60S ribosomal protein L12 (rpl12) in Salmo salar [A0A1S3M4E5]

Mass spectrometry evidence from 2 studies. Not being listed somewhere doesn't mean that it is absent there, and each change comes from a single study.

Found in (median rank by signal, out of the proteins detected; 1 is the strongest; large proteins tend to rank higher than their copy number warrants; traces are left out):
pituitary gland | #160 of 9400 (1 study)
telencephalon | #400 of 9700 (1 study)
optic tectum | #550 of 9400 (1 study)
medulla oblongata | #590 of 9100 (1 study)
cerebellum | #700 of 9300 (1 study)
skin mucus | #230 of 860 (1 study)